# Macaca fascicularis P21767 Hemoglobin subunit alpha-A/Q/R/T

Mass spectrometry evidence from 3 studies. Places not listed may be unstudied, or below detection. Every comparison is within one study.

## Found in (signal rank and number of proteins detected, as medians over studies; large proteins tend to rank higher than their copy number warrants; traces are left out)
- spinal cord — no. 17 of 5200 (1 study)
- liver — no. 700 of 4300 (1 study)
- sperm — no. 940 of 1500 (1 study)